== VAMP2 – Vesicle-associated membrane protein 2 in Bos taurus [P63026] ==

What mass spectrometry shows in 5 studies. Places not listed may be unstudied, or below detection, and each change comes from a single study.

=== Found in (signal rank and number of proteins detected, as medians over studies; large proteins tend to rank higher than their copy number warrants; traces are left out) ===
  arcuate nucleus	#620 of 4300 (1 study)
  cerebral cortex	#350 of 1200 (1 study)
  anterior pituitary	#700 of 3800 (1 study)

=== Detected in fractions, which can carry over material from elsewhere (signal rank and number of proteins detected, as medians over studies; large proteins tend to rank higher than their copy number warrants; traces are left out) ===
  rod outer segments, membranes	#59 of 2900 (1 study)
  seminal plasma, extracellular vesicles	#240 of 1800 (1 study)